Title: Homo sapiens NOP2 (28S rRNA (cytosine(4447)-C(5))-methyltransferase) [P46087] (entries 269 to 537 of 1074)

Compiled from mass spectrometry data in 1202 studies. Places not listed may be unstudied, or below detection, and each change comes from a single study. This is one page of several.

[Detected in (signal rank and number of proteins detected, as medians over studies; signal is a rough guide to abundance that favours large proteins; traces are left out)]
Expi293F cells — rank 740 of 3400 (1 study)
CCRF-CEM cells — rank 770 of 3600 (1 study)
DU145 cells — rank 1000 of 6200 (2 studies, 980 to 1000)
Calu-3 cells (Homo sapiens with Severe acute respiratory syndrome coronavirus 2) — rank 1100 of 7400 (4 studies, 500 to 1600)
T cells — rank 850 of 4400 (5 studies, 590 to 1800)
AMO-1 cells — rank 810 of 3900 (2 studies, 320 to 1300)
VL-17A cells — rank 1000 of 6100 (1 study)
HFFF-TERT fibroblasts (Homo sapiens with Vaccinia virus) — rank 1100 of 6900 (2 studies, 1000 to 1100)
H9 embryonic stem cells — rank 870 of 4600 (1 study)
neural progenitor cells — rank 1100 of 7300 (3 studies, 780 to 1800)
activated CD4+ T cells — rank 760 of 3400 (1 study)
MOLM-13 cells — rank 900 of 4800 (4 studies, 320 to 1300)
PC-3 cells — rank 990 of 5800 (10 studies, middle half 940 to 1400)
LP-1 cells — rank 1200 of 8100 (1 study)
cholangiocytes — rank 1100 of 7500 (1 study)
SK-N-BE(2) cells — rank 1100 of 6600 (2 studies, 540 to 1600)
143B cells — rank 880 of 4500 (1 study)
SH-SY5Y cells — rank 1100 of 7100 (15 studies, middle half 850 to 1300)
patient-derived tumoroids — rank 1100 of 6600 (1 study)
MOLT-16 cells — rank 760 of 3400 (1 study)
HSMM-C3 cells — rank 840 of 4100 (1 study)
iPSC-derived neuronal cells — rank 1100 of 7600 (1 study)
SW48 cells — rank 760 of 3400 (1 study)
Mono-Mac-6 cells — rank 1000 of 6000 (1 study)
H226 cells — rank 740 of 3100 (1 study)
MOLT-4 cells — rank 980 of 5600 (2 studies, 630 to 1300)
HFFF-TERT fibroblasts — rank 1100 of 6900 (2 studies)
A-498 cells — rank 970 of 5300 (2 studies, 720 to 1200)
RT-112 cells — rank 680 of 2600 (2 studies)
GSC456 glioblastoma stem cells — rank 1100 of 7000 (1 study)
hTERT RPE-1 cells — rank 1100 of 7100 (3 studies, 700 to 1400)
neural stem cells — rank 1200 of 8400 (2 studies, 1100 to 1400)
ChiPS4 cells — rank 840 of 3900 (1 study)
mesangial cells — rank 1100 of 6800 (1 study)
HPB-ALL cells — rank 780 of 3200 (1 study)
BeWo b30 cells — rank 860 of 4000 (1 study)
MM6 cells — rank 1100 of 5900 (1 study)
umbilical vein endothelial cells — rank 1000 of 5400 (5 studies, 780 to 1800)
pericytes — rank 1100 of 6500 (1 study)
Hs 578T cells — rank 1000 of 5600 (2 studies, 580 to 1500)
choroid plexus organoids — rank 1100 of 6300 (1 study)
Caki-2 cells — rank 800 of 3300 (1 study)
MCF10A cells — rank 930 of 4500 (10 studies, middle half 800 to 1200)
PEER cells — rank 810 of 3400 (1 study)
HUVEC — rank 1100 of 6300 (6 studies, 800 to 1600)
SKM-1 cells — rank 1100 of 6000 (1 study)
ECRF24 cells — rank 800 of 3300 (1 study)
MDA-MB-231 cells — rank 940 of 4500 (37 studies, middle half 710 to 1200)
CuFi-5 cells — rank 850 of 3700 (1 study)
pericytes (Homo sapiens with Severe acute respiratory syndrome coronavirus 2) — rank 1100 of 6500 (1 study)
IMR-32 cells — rank 790 of 3200 (1 study)
valve interstitial cells — rank 1200 of 7600 (1 study)
JJN-3 cells — rank 1300 of 8400 (1 study)
Mast97 cells — rank 1300 of 8700 (1 study)
MCF7 cells — rank 960 of 4600 (32 studies, middle half 690 to 1300)
ERα-CALUX cells — rank 980 of 4700 (1 study)
BJ-5ta cells — rank 1100 of 6400 (1 study)
BT-474 cells — rank 1100 of 5800 (4 studies, 670 to 1500)
astrocytes (Homo sapiens with Human immunodeficiency virus 1 with Severe acute respiratory syndrome coronavirus 2) — rank 1100 of 5600 (1 study)
neuroblastoma cells — rank 740 of 2700 (2 studies, 630 to 860)
MM.1S cells — rank 1100 of 5600 (8 studies, middle half 820 to 1500)
NCI-H929 cells — rank 1300 of 8500 (1 study)
induced regulatory T cells — rank 860 of 3500 (1 study)
1411H cells — rank 660 of 2100 (1 study)
KURAMOCHI cells — rank 1000 of 5100 (1 study)
HepAD38 cells — rank 960 of 4400 (1 study)
AML blasts — rank 1100 of 5800 (2 studies, 860 to 1300)
hCMEC/D3 cells — rank 1100 of 5500 (2 studies, 800 to 1400)
Caki-1 cells — rank 770 of 2800 (2 studies, 630 to 920)
OVCAR-8 cells — rank 1100 of 6000 (3 studies, 600 to 1600)
Ewing sarcoma cells — rank 1300 of 7300 (1 study)
EGI-1 cells — rank 1100 of 5800 (1 study)
OE33 cells — rank 1000 of 4600 (2 studies, 650 to 1300)
HPNE cells — rank 1000 of 4900 (1 study)
CD8+ T cells — rank 780 of 2800 (2 studies, 630 to 930)
NCI-H2030 cells — rank 1100 of 5600 (2 studies, 950 to 1300)
iPSC-derived cardiac cells — rank 1200 of 6800 (1 study)
SiHa cells — rank 560 of 1400 (1 study)
BT40 cells — rank 1000 of 4600 (1 study)
pericytes (Homo sapiens with Human immunodeficiency virus 1 with Severe acute respiratory syndrome coronavirus 2) — rank 1200 of 6500 (1 study)
SK-N-BE(2)-C cells — rank 1000 of 4700 (1 study)
MO3.13 cells — rank 620 of 1700 (3 studies, 600 to 650)
NCI-H1975 cells — rank 1100 of 5500 (2 studies, 820 to 1400)
HD-MB03 cells — rank 1000 of 4300 (2 studies, 950 to 1000)
hepatic stellate cells — rank 1200 of 6400 (1 study)
SK-HEP-1 cells — rank 920 of 3600 (1 study)
esophagus — rank 1200 of 5800 (3 studies, 280 to 1500)
endothelial cells — rank 790 of 2700 (2 studies, 570 to 1000)
iPSC-derived midbrain progenitor cells — rank 1300 of 6700 (1 study)
NBL-S cells — rank 960 of 3900 (1 study)
UPMD2 cells — rank 870 of 3200 (1 study)
UPMM3 cells — rank 880 of 3200 (1 study)
kidney tubules — rank 1100 of 5000 (1 study)
SUP-T1 cells — rank 810 of 2700 (2 studies, 760 to 850)
WPMY-1 cells — rank 860 of 3100 (1 study)
K562 cells — rank 1200 of 5900 (21 studies, middle half 950 to 1500)
CHME3 cells — rank 970 of 3800 (1 study)
imBMEP-A cells — rank 930 of 3500 (1 study)
NLF cells — rank 940 of 3600 (1 study)
peripheral blood leukemia cells — rank 1200 of 5600 (3 studies, 1000 to 1200)
astrocytes (Homo sapiens with Severe acute respiratory syndrome coronavirus 2) — rank 1200 of 5600 (1 study)
Merkel cell carcinoma xenograft tumor (Homo sapiens with Mus musculus) — rank 1600 of 11000 (1 study)
HFE cells — rank 650 of 1700 (1 study)
LGG275 astrocytoma cells — rank 1200 of 5300 (1 study)
aortic endothelial cells — rank 1500 of 8600 (1 study)
fibroblasts — rank 1200 of 5700 (6 studies, 560 to 2200)
Ishikawa cells — rank 1200 of 5400 (2 studies, 570 to 1800)
SKOV3-IP1 cells — rank 1300 of 6300 (1 study)
UM-UC-3 cells — rank 1000 of 4100 (2 studies, 720 to 1300)
LN-18 cells — rank 760 of 2300 (1 study)
iPSC-derived cardiomyocyte differentiation culture — rank 1100 of 4400 (1 study)
N/TERT keratinocytes — rank 1100 of 4700 (1 study)
brain endothelial cells — rank 1500 of 8500 (1 study)
iPS cells — rank 940 of 3400 (5 studies, 800 to 1100)
SK-N-SH cells (Homo sapiens with Japanese encephalitis virus) — rank 920 of 3200 (1 study)
olfactory neuroepithelial cells — rank 880 of 2900 (1 study)
pancreatic stellate cells — rank 1100 of 4200 (1 study)
bone marrow plasma cells — rank 1200 of 4900 (2 studies, 920 to 1400)
osteoblasts — rank 1400 of 7100 (1 study)
keratinocytes — rank 1100 of 4200 (4 studies, 450 to 1500)
HSB-2 cells — rank 950 of 3300 (1 study)
AsPC-1 cells — rank 1200 of 5300 (2 studies, 1000 to 1400)
epidermal keratinocytes — rank 960 of 3400 (2 studies, 540 to 1400)
PNT1A cells — rank 1200 of 5300 (1 study)
HaCaT cells — rank 940 of 3200 (8 studies, middle half 570 to 980)
SaOS-2 cells — rank 1200 of 5400 (2 studies, 1200 to 1300)
THP-1 macrophages (Homo sapiens with Vaccinia virus) — rank 1400 of 7200 (1 study)
SK-MEL-239 cells — rank 1100 of 4700 (1 study)
H1975 cells — rank 910 of 3000 (1 study)
B cells — rank 1200 of 4900 (2 studies, 710 to 1600)
SK-N-SH cells (Homo sapiens with West Nile virus) — rank 950 of 3200 (1 study)
high-grade glioma — rank 1100 of 4600 (1 study)
AGS cells — rank 1200 of 5300 (3 studies, 980 to 1300)
olfactory mucosa — rank 970 of 3300 (1 study)
leukemic stem/progenitor cells — rank 1500 of 7800 (1 study)
THP-1 cells — rank 1200 of 4600 (18 studies, middle half 820 to 1500)
lung endothelial cells — rank 1600 of 8500 (1 study)
NCI-H838 cells — rank 960 of 3100 (1 study)
oral squamous cell carcinoma — rank 1200 of 4600 (1 study)
pancreatic ductal adenocarcinoma cells — rank 650 of 1400 (1 study)
HPAC cells — rank 1100 of 4300 (2 studies, 880 to 1400)
VCaP cells — rank 1400 of 6300 (2 studies, 1100 to 1600)
kidney endothelial cells — rank 1600 of 8500 (1 study)
peripheral blood AML blasts — rank 1300 of 5500 (1 study)
blastocyst — rank 1300 of 5800 (1 study)
glioblastoma stem cells — rank 940 of 2900 (2 studies, 600 to 1300)
iPSC-derived neurons — rank 1400 of 6800 (6 studies, 1000 to 4500)
HEK293T cells (Homo sapiens with Human immunodeficiency virus 1) — rank 520 of 880 (1 study)
naive T cells — rank 1300 of 5400 (1 study)
limbal epithelial stem cells — rank 1100 of 4100 (1 study)
SK-N-SH cells — rank 1000 of 3300 (1 study)
NCI-H660 cells — rank 1700 of 9500 (1 study)
Caco-2 cells — rank 1300 of 5200 (5 studies, 390 to 1800)
lentoid bodies — rank 1700 of 8700 (1 study)
mobilized peripheral blood CD34+ cells — rank 1600 of 8300 (1 study)
aortic smooth muscle cells — rank 1300 of 5300 (1 study)
C3A cells — rank 1000 of 3400 (1 study)
AC16 cells — rank 1400 of 6500 (2 studies, 1200 to 1600)
glioblastoma cells — rank 1500 of 6800 (4 studies, 640 to 2800)
trophectoderm stem cells — rank 980 of 3000 (1 study)
colorectal adenoma — rank 1300 of 5200 (2 studies, 1100 to 1500)
HPDE cells — rank 910 of 2500 (1 study)
diffuse intrinsic pontine glioma cells — rank 930 of 2600 (1 study)
iPSC-derived neural cells — rank 1700 of 8300 (1 study)
HK-2 cells — rank 1200 of 4600 (2 studies, 820 to 1700)
CD34+ bone marrow cells — rank 1200 of 4100 (1 study)
enteroids — rank 1500 of 6300 (1 study)
BT-20 cells — rank 1400 of 6000 (2 studies, 520 to 2300)
acute myeloid leukemia cells — rank 1200 of 4300 (1 study)
trophoblast stem cells — rank 1300 of 5200 (2 studies, 1200 to 1500)
H1792 cells — rank 1000 of 2900 (1 study)
astrocytes — rank 1300 of 4800 (2 studies)
cancer-associated fibroblasts — rank 1500 of 6700 (2 studies, 1200 to 1900)
SK-OV-3 cells — rank 1300 of 4800 (3 studies, 1200 to 1900)
adipocytes — rank 1000 of 3000 (1 study)
OECM-1 cells — rank 1500 of 6700 (1 study)
spleen — rank 1100 of 3200 (1 study)
ovarian tumor — rank 1600 of 7300 (3 studies, 1300 to 1900)
HFFF-TERT fibroblasts (Homo sapiens with human cytomegalovirus) — rank 1400 of 5800 (1 study)
ARPE-19 cells — rank 1500 of 6600 (2 studies, 1200 to 1900)
A431 cells — rank 1500 of 6200 (4 studies, 690 to 2100)
Patu-T cells — rank 1000 of 2800 (1 study)
RPTEC/TERT1 cells — rank 1100 of 3300 (2 studies, 880 to 1300)
medulloblastoma tumor — rank 1800 of 8300 (1 study)
92-1 cells — rank 1000 of 2900 (1 study)
meninges — rank 1100 of 3100 (1 study)
BT-549 cells — rank 1500 of 5900 (4 studies, 700 to 1500)
THP-1 cells (Homo sapiens with Mycobacterium marinum) — rank 1100 of 3100 (1 study)
endothelial colony forming cells — rank 1800 of 8300 (1 study)
A431/CCKBR cells — rank 1200 of 3500 (1 study)
iPSC-derived retinal pigment epithelium — rank 1700 of 7600 (1 study)
THP-1 macrophages — rank 1400 of 4900 (7 studies, 980 to 2100)
brainstem organoids — rank 1100 of 3000 (1 study)
DKFZ-BT66 cells — rank 1500 of 5700 (1 study)
GAMG cells — rank 1700 of 7000 (2 studies, 740 to 2600)
conventional CD4+ T cells — rank 1100 of 3000 (1 study)
CD4+CCR6+ T cells — rank 1400 of 5000 (1 study)
pancreatic neuroendocrine neoplasm — rank 1700 of 7000 (1 study)
iPSC-derived myoblasts — rank 1500 of 5700 (1 study)
CD3+ T cells — rank 1100 of 3100 (1 study)
coronary artery endothelial cells — rank 1400 of 4700 (3 studies, 1000 to 1400)
iPSC-derived microglia — rank 1700 of 6700 (2 studies, 1500 to 1800)
testis — rank 1500 of 5700 (1 study)
Huh7 xenograft tumor (Homo sapiens with Mus musculus) — rank 1400 of 4400 (1 study)
peripheral blood leukocytes — rank 1300 of 4100 (1 study)
LOUCY cells — rank 1200 of 3600 (1 study)
SQ20B cells — rank 1200 of 3200 (1 study)
gingival fibroblasts (Homo sapiens with Human alphaherpesvirus 1) — rank 1500 of 5200 (1 study)
mesenchymal stem cells — rank 1400 of 4800 (4 studies, 430 to 1900)
KARPAS-45 cells — rank 1200 of 3400 (1 study)
HCC38 cells — rank 640 of 960 (1 study)
carotid atherosclerotic plaque — rank 1400 of 4400 (1 study)
colorectal cancer organoids — rank 1700 of 6300 (2 studies, 600 to 2700)
P12-ICHIKAWA cells — rank 1200 of 3300 (1 study)
dermal fibroblasts — rank 1600 of 5800 (7 studies, 900 to 3100)
cytotrophoblast progenitor cells — rank 1100 of 2900 (1 study)
hematopoietic stem cells — rank 1200 of 3500 (1 study)
regulatory T cells — rank 1200 of 3100 (1 study)
NCI-H292 cells — rank 950 of 2000 (1 study)
cardiac endothelial cells — rank 1900 of 8400 (1 study)
SUIT-2 cells — rank 1000 of 2300 (2 studies, 850 to 1200)
MDA-MB-436 cells — rank 860 of 1600 (1 study)
induced neurons — rank 1700 of 6700 (4 studies, 1700 to 1900)
placenta barrier model — rank 1800 of 7000 (1 study)
liver endothelial cells — rank 2000 of 8400 (1 study)
SNU-387 cells — rank 1700 of 6300 (2 studies, 1600 to 1800)
HGEK-16 gingival keratinocytes (Homo sapiens with Aggregatibacter aphrophilus with Aggregatibacter actinomycetemcomitans) — rank 1200 of 3300 (1 study)
embryo — rank 750 of 1200 (1 study)
ovarian carcinoma — rank 1400 of 4400 (1 study)
breast tumor — rank 1400 of 4400 (6 studies, 560 to 2400)
COR-L24 cells — rank 2000 of 8500 (1 study)
BxPC-3 cells — rank 1300 of 3400 (2 studies)
MKL-1 cells (Homo sapiens with Merkel cell polyomavirus) — rank 1400 of 3900 (1 study)
IMR-90 cells — rank 1900 of 7500 (1 study)
blood outgrowth endothelial cells — rank 2000 of 8300 (1 study)
HCT-15 cells — rank 1700 of 5900 (2 studies, 790 to 2600)
HGEK-16 gingival keratinocytes — rank 1200 of 3100 (1 study)
prostate tumor xenograft — rank 860 of 1500 (1 study)
colon organoids — rank 1600 of 5400 (2 studies, 940 to 2300)
metastatic pancreatic ductal adenocarcinoma tumor — rank 1900 of 7000 (1 study)
PL45 cells — rank 1100 of 2500 (1 study)
skeletal muscle myotubes — rank 1300 of 3400 (2 studies, 830 to 1800)
bone marrow leukemic blasts — rank 1000 of 2200 (1 study)
thymus — rank 1300 of 3100 (1 study)
tonsil — rank 1600 of 5000 (1 study)
H4 neuroglioma cells — rank 1300 of 3500 (1 study)
iPSC-derived podocytes — rank 1300 of 3400 (1 study)
HFF-1 cells — rank 1600 of 4700 (4 studies, 910 to 1900)
Capan-2 cells — rank 1400 of 3700 (2 studies, 1300 to 1400)
T47D cells — rank 1700 of 5600 (5 studies, 1200 to 2500)
cerebral organoids — rank 1900 of 6500 (6 studies, 1100 to 2300)
hepatocytes — rank 1700 of 5100 (3 studies, 1500 to 2500)
lung microvascular endothelial cells — rank 1600 of 4600 (1 study)
liver metastasis — rank 2000 of 7000 (1 study)
podocytes — rank 1300 of 2900 (1 study)
RPE1 cells — rank 1300 of 3000 (5 studies, 560 to 1900)
Huh7 cells (Homo sapiens with Dengue virus) — rank 1000 of 1800 (1 study)
iPSC-derived astrocytes — rank 2000 of 6800 (4 studies, 1200 to 2600)
jejunal enteroids — rank 2000 of 6700 (1 study)
bronchial epithelial cells — rank 1400 of 3600 (2 studies, 620 to 2300)
ABC-1 cells — rank 1400 of 3300 (1 study)
induced hepatocytes — rank 1900 of 5900 (1 study)
HGEK-16 gingival keratinocytes (Homo sapiens with Aggregatibacter aphrophilus) — rank 1400 of 3300 (1 study)
iPSC-derived astrocytes (Homo sapiens with JC polyomavirus) — rank 2100 of 7600 (1 study)
triple-negative breast cancer cells — rank 1200 of 2300 (1 study)
amniotic fluid cells — rank 1200 of 2200 (2 studies, 840 to 1500)
DKFZ-BT40 cells — rank 1900 of 5600 (1 study)
memory T cells — rank 1800 of 5500 (1 study)
BEAS-2B cells — rank 1300 of 2500 (3 studies, 400 to 1600)